Title: Glyoxalase domain containing 4 (GLOD4) in Canis lupus [E2QXD6]

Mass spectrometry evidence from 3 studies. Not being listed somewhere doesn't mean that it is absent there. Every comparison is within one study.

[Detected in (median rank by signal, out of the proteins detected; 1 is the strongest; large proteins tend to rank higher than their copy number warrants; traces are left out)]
  MDCK cells (Canis lupus familiaris with Influenza A virus) | no. 290 of 1300 (1 study)
  SI-6 cells (Canis lupus familiaris with Influenza A virus) | no. 300 of 1300 (1 study)
  endothelial colony-forming cells | no. 1100 of 7200 (1 study)

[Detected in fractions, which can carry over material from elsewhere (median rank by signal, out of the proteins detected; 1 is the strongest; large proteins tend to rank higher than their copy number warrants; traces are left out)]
  ileum, mucus | no. 540 of 3100 (1 study)
  jejunum, mucus | no. 570 of 3500 (1 study)
  duodenum, mucus | no. 590 of 3300 (1 study)
  proximal colon, mucus | no. 600 of 3200 (1 study)
  cecum, mucus | no. 580 of 2700 (1 study)
  distal colon, mucus | no. 670 of 3600 (1 study)